VC_A0843 Glyceraldehyde 3-phosphate dehydrogenase, Vibrio cholerae

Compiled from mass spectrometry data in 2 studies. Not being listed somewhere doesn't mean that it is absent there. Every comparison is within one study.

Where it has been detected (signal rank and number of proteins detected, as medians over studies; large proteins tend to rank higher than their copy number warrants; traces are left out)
- cultured cells; no. 140 of 2200 (1 study)

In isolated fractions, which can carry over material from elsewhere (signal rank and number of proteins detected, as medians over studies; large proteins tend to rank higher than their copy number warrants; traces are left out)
- cultured cells, membranes; no. 440 of 1700 (1 study)

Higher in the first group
- luxO and hapR double knockout vs luxO knockout — Vibrio cholerae cells — 2× (n=4)

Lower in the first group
- rpoN knockout vs wild type — Vibrio cholerae cells — 1.8× (n=4)
- luxO knockout vs wild type — Vibrio cholerae cells — 2× (n=4)